Title: Chlamydomonas reinhardtii CHLRE_13g562250v5 (Uncharacterized protein)

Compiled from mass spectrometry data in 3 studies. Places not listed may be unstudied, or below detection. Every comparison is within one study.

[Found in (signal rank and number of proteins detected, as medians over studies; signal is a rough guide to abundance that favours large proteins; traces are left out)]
• cultured cells [#5000 of 11000 (1 study)]

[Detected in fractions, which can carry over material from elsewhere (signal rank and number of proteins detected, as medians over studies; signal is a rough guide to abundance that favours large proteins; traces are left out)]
• cultured cells, cilia [#240 of 820 (1 study)]

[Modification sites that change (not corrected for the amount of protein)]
• S50 phosphorylation (CHLRE_13g562250v5): Chlamydomonas reinhardtii cells | PetD ΔN vs wild type | 3.1× lower (n=4)